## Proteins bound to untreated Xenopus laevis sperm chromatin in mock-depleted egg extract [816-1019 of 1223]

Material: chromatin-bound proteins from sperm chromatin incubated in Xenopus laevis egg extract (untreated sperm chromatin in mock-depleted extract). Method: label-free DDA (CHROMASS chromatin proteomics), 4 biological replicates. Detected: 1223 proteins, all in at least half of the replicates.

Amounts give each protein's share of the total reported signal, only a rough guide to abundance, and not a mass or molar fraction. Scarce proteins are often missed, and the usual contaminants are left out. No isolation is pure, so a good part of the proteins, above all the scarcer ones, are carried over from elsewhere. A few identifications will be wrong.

rps4 (Small ribosomal subunit protein eS4)	40 ppm
psmb7.L (Proteasome subunit beta)	39 ppm
rcor1 (REST corepressor 1)	39 ppm
LOC108704345 (cat eye syndrome critical region protein 2 isoform X2)	39 ppm
snrpe (Small nuclear ribonucleoprotein E)	39 ppm
arl14ep (ARL14 effector protein)	39 ppm
homez (homeobox and leucine zipper protein Homez)	39 ppm
ppp3ca (Serine/threonine-protein phosphatase)	39 ppm
LOC108719042 (little elongation complex subunit 1-like)	38 ppm
rpl13a (60S ribosomal protein L13a)	38 ppm
krt5.2 (LOC495267 protein)	38 ppm
capzb (F-actin-capping protein subunit beta)	38 ppm
LOC108700535 (DNA helicase)	38 ppm
ppp4c (Serine/threonine-protein phosphatase 4 catalytic subunit)	38 ppm
eme1 (LOC100137639 protein)	37 ppm
ppp2r1a (Ppp2r1a-b protein)	37 ppm
LOC108707583 (remodeling and spacing factor 1-like)	37 ppm
rpl34 (60S ribosomal protein L34)	37 ppm
npat (Protein NPAT)	37 ppm
rpl18a (60S ribosomal protein L18a)	37 ppm
ints6-b (Integrator complex subunit 6-B)	37 ppm
ccdc71l.L (coiled-coil domain-containing protein 71L)	37 ppm
rbmx (RNA-binding motif protein, X chromosome)	37 ppm
polr2c (MGC81245 protein)	37 ppm
LOC100158331 (Uncharacterized protein ccdc51.S isoform X1)	36 ppm
phf20l1.S (PHD finger protein 20-like protein 1)	36 ppm
LOC108704110 (protein lin-54 homolog)	36 ppm
RRM1 (Ribonucleoside-diphosphate reductase)	36 ppm
gtf3c3.S (general transcription factor 3C polypeptide 3)	36 ppm
polr1d (DNA-directed RNA polymerases I and III subunit RPAC2)	36 ppm
rpl10 (60S ribosomal protein L10)	36 ppm
prdx6 (Peroxiredoxin-6)	36 ppm
LOC108713159 (cullin-associated NEDD8-dissociated protein 1)	36 ppm
samd13.L (sterile alpha motif domain-containing protein 13)	35 ppm
ssb-b (Lupus La protein homolog B)	35 ppm
rpl15.S (Ribosomal protein L15)	35 ppm
Bcl9 (BCL9 transcription coactivator L homeolog isoform X2)	35 ppm
chd8.L (Chromodomain-helicase-DNA-binding protein 8)	34 ppm
LOC108703770 (oocyte zinc finger protein XlCOF7.1-like)	34 ppm
tbl1xr1-a/tbl1xr1-b (F-box-like/WD repeat-containing protein TBL1XR1-A)	34 ppm
psmc2 (26S proteasome regulatory subunit 7)	34 ppm
khdrbs1.S (KH domain-containing, RNA-binding, signal transduction-associated protein 1 isoform X2)	34 ppm
LOC108715578 (DNA repair and recombination protein RAD54-like)	34 ppm
cul2 (cullin-2 isoform X2)	34 ppm
rpl18-b/rpl18-a (Large ribosomal subunit protein eL18B)	34 ppm
med9 (Mediator of RNA polymerase II transcription subunit 9)	33 ppm
hat1 (Histone acetyltransferase type B catalytic subunit)	33 ppm
hsbp1 (heat shock factor binding protein 1 L homeolog isoform X1)	33 ppm
blm (RecQ-like DNA helicase BLM)	33 ppm
uchl3 (Ubiquitin carboxyl-terminal hydrolase)	33 ppm
sin3a.L (paired amphipathic helix protein Sin3a)	33 ppm
MGC78845 (serine/arginine-rich splicing factor 7 L homeolog isoform X4)	32 ppm
rpl7a.L (60S ribosomal protein L7a)	32 ppm
ik (IK cytokine L homeolog isoform X1)	32 ppm
zmym2 (Znf198-prov protein)	32 ppm
cct3 (T-complex protein 1 subunit gamma)	32 ppm
med31-a/med31-b (Mediator of RNA polymerase II transcription subunit 31-A)	32 ppm
gemin2 (Gem-associated protein 2)	32 ppm
pot1 (Protection of telomeres protein 1)	31 ppm
LOC108705353 (protein polybromo-1-like)	31 ppm
paxip1 (PAX-interacting protein 1)	31 ppm
nktr.S (NK-tumor recognition protein isoform X1)	31 ppm
suv39h1 (Histone-lysine N-methyltransferase SUV39H1)	31 ppm
trim33 (E3 ubiquitin-protein ligase TRIM33)	31 ppm
rev3l (DNA polymerase zeta catalytic subunit)	30 ppm
spin1 (spindlin 1 L homeolog isoform X2)	30 ppm
smc3.S (Structural maintenance of chromosomes protein)	30 ppm
cdk2 (Cyclin-dependent kinase 2)	30 ppm
pagr1 (Uncharacterized protein LOC779241 isoform X1)	30 ppm
ctr9 (RNA polymerase-associated protein CTR9 homolog)	30 ppm
krt18-a (Keratin, type I cytoskeletal 18-A)	30 ppm
nup153 (Nuclear pore complex protein Nup153)	30 ppm
ddx21-b (Nucleolar RNA helicase 2-B)	30 ppm
rbm39 (RNA binding motif protein 39 L homeolog isoform X4)	30 ppm
csnk2b (Casein kinase II subunit beta)	30 ppm
u2af1 (splicing factor U2AF 35 kDa subunit isoform X1)	30 ppm
tp53bp1.L (TP53-binding protein 1 isoform X2)	30 ppm
smarcd2 (MGC86299 protein)	30 ppm
wdr1-a (WD repeat-containing protein 1-A)	29 ppm
rad1 (Checkpoint protein)	29 ppm
LOC108703747 (oocyte zinc finger protein XlCOF22-like isoform X3)	29 ppm
trip12 (E3 ubiquitin-protein ligase)	29 ppm
LOC495278 (T-complex protein 1 subunit eta)	29 ppm
LOC108719403 (zinc fingers and homeoboxes protein 2-like)	29 ppm
rps10 (Small ribosomal subunit protein eS10)	29 ppm
LOC108695345 (60S ribosomal protein L7)	29 ppm
snd1 (Staphylococcal nuclease domain-containing protein)	29 ppm
wdr75 (WD repeat-containing protein 75)	29 ppm
knop1.L (lysine-rich nucleolar protein 1 isoform X2)	29 ppm
sox3-b (Transcription factor Sox-3-B)	29 ppm
arglu1 (Arginine and glutamate-rich protein 1)	29 ppm
psmc3-a/psmc3-b (26S proteasome regulatory subunit 6A-A)	28 ppm
actr1a (ARP1 actin related protein 1 homolog A L homeolog)	28 ppm
paics.1.L (Paics-prov protein)	28 ppm
LOC108698516 (DNA-directed RNA polymerase I subunit RPA34 isoform X3)	28 ppm
MGC78983 (MGC78983 protein)	28 ppm
birc5.2 (MGC84932 protein)	28 ppm
supt5h (Transcription elongation factor SPT5)	28 ppm
wdr43.L (WD repeat-containing protein 43)	28 ppm
tma16 (Translation machinery-associated protein 16)	28 ppm
rpl30 (60S ribosomal protein L30)	28 ppm
hnrnpc (Heterogeneous nuclear ribonucleoprotein C)	28 ppm
LOC108714696 (Uncharacterized protein LOC108714696)	28 ppm
nup35 (Nucleoporin NUP53)	27 ppm
rps3-a/rps3-b (Small ribosomal subunit protein uS3A)	27 ppm
MGC115008 (smoothelin isoform X1)	27 ppm
psmd11.L (26S proteasome non-ATPase regulatory subunit 11)	27 ppm
hdgfl2.S (hepatoma-derived growth factor-related protein 2-like)	27 ppm
mideas.S (mitotic deacetylase-associated SANT domain protein isoform X2)	27 ppm
cct6a.L (T-complex protein 1 subunit zeta)	27 ppm
dclre1a (LOC733261 protein)	27 ppm
XB5835883.S (Uncharacterized protein XB5835883.S isoform X1)	27 ppm
ddx1 (ATP-dependent RNA helicase DDX1)	27 ppm
taf6 (Transcription initiation factor TFIID subunit 6)	26 ppm
ncbp2 (Nuclear cap-binding protein subunit 2)	26 ppm
qars (Glutamine--tRNA ligase)	26 ppm
hsp90ab1 (Heat shock cognate protein HSP 90-beta)	26 ppm
thg1l (tRNA(His) guanylyltransferase)	26 ppm
nxt2 (NTF2-related export protein)	26 ppm
rps28p9 (40S ribosomal protein S28)	26 ppm
u2af2 (Splicing factor U2AF subunit)	26 ppm
cct8 (T-complex protein 1 subunit theta)	26 ppm
psmc4 (26S proteasome regulatory subunit 6B)	26 ppm
gtf2h1 (Gtf2h1-prov protein)	25 ppm
LOC100174804 (Nuclear pore complex protein Nup98-Nup96)	25 ppm
mcm5-a/mcm5-b (DNA replication licensing factor mcm5-A)	25 ppm
ddx41.L (RNA helicase)	25 ppm
supt3h (MGC84129 protein)	25 ppm
ppib (Peptidyl-prolyl cis-trans isomerase)	25 ppm
hmgn1 (High mobility group HMG-14)	25 ppm
igf2bp3-b/igf2bp3-a (Insulin-like growth factor 2 mRNA-binding protein 3-B)	24 ppm
atxn7l3.L (Ataxin-7-like protein 3)	24 ppm
Cttn (cortactin S homeolog isoform X2)	24 ppm
fubp1 (far upstream element binding protein 1 S homeolog isoform X3)	24 ppm
smc2 (Structural maintenance of chromosomes protein 2)	24 ppm
ddx6 (ATP-dependent RNA helicase ddx6)	24 ppm
LOC121393695 (centromere protein W-like)	24 ppm
rplp1 (MGC68562 protein)	24 ppm
safb.L (scaffold attachment factor B2)	24 ppm
srsf5.L (serine/arginine-rich splicing factor 5)	24 ppm
usp1 (Ubiquitin carboxyl-terminal hydrolase)	23 ppm
rfwd3.L (E3 ubiquitin-protein ligase rfwd3.L)	23 ppm
max (Protein max)	23 ppm
leo1 (RNA polymerase-associated protein LEO1)	23 ppm
sltm (SAFB-like transcription modulator)	23 ppm
nhp2 (H/ACA ribonucleoprotein complex subunit 2-like protein)	23 ppm
rpl17 (60S ribosomal protein L17)	23 ppm
hmgn3 (High mobility group nucleosome-binding domain-containing protein 3)	23 ppm
rnmt (mRNA cap guanine-N(7) methyltransferase)	23 ppm
cbx2 (Pc1 protein)	23 ppm
ssbp2 (Ssbp2-prov protein)	23 ppm
rad9a (Cell cycle checkpoint control protein)	23 ppm
pias4 (LOC494663 protein)	23 ppm
psme3 (proteasome activator subunit 3 L homeolog isoform X4)	23 ppm
med19 (Mediator of RNA polymerase II transcription subunit 19)	22 ppm
rps5 (MGC64490 protein)	22 ppm
BRCA2 (Breast cancer type 2 susceptibility protein)	22 ppm
znf451 (E3 SUMO-protein ligase ZNF451 isoform X2)	22 ppm
dnaja2.S (DnaJ subfamily A member 2)	22 ppm
ppp1r2.S (protein phosphatase inhibitor 2)	22 ppm
TM-4 (Non-muscle tropomyosin)	22 ppm
sri (LOC100037199 protein)	22 ppm
phf21a.S (PHD finger protein 21A isoform X5)	22 ppm
hmgn1.S (high mobility group nucleosome binding domain 1 S homeolog)	22 ppm
rps19 (40S ribosomal protein S19)	22 ppm
LOC100036795 (DNA (cytosine-5)-methyltransferase)	22 ppm
arpc4 (Actin-related protein 2/3 complex subunit 4)	22 ppm
taf6l (MGC80584 protein)	21 ppm
slf2.L (SMC5-SMC6 complex localization factor protein 2-like)	21 ppm
chchd3 (MGC80265 protein)	21 ppm
dgcr6 (LOC494718 protein)	21 ppm
vcp.L (Transitional endoplasmic reticulum ATPase)	21 ppm
yy1 (MGC83552 protein)	21 ppm
krt8 (Krt8 protein)	20 ppm
anxa1.1.S (Annexin)	20 ppm
rpl36a (60S ribosomal protein L36a isoform X1)	20 ppm
LOC108699990 (non-structural maintenance of chromosomes element 3 homolog isoform X2)	20 ppm
LOC108710927 (SWI/SNF-related matrix-associated actin-dependent regulator of chromatin subfamily A containing DEAD/H box 1 isoform X2)	20 ppm
pms2.L (mismatch repair endonuclease PMS2)	20 ppm
sox3-a (Transcription factor Sox-3-A)	20 ppm
LOC100037089 (40S ribosomal protein S2)	20 ppm
LOC733251 (Arginine--tRNA ligase, cytoplasmic)	20 ppm
LOC121393069 (integrator complex subunit 5-like)	20 ppm
psmc6 (MGC114813 protein)	20 ppm
znf207 (BUB3-interacting and GLEBS motif-containing protein ZNF207)	20 ppm
MGC82624 (GDP-mannose 4,6-dehydratase)	20 ppm
smarcc2 (SWI/SNF complex subunit SMARCC2 isoform X5)	20 ppm
actr3-b (Actin-related protein 3-B)	20 ppm
vps72.S (Vacuolar protein sorting-associated protein 72 homolog)	19 ppm
rps6 (Small ribosomal subunit protein eS6)	19 ppm
whsc1 (MGC81292 protein)	19 ppm
rps20 (Small ribosomal subunit protein uS10)	19 ppm
LOC494754 (LOC494754 protein)	19 ppm
polr2a.S (DNA-directed RNA polymerase subunit)	19 ppm
gstt1 (Glutathione transferase)	19 ppm
skic8 (Superkiller complex protein 8)	19 ppm
cenpe.L (centromere-associated protein E isoform X4)	19 ppm
hnrnpa1 (Helix-destabilizing protein)	19 ppm
ubn2.S (ubinuclein-2 isoform X2)	19 ppm
snrpc (U1 small nuclear ribonucleoprotein C)	19 ppm
rps23 (40S ribosomal protein S23)	18 ppm
gsn (Gelsolin)	18 ppm
rad54b (MGC81308 protein)	18 ppm
psmb2 (Proteasome subunit beta)	18 ppm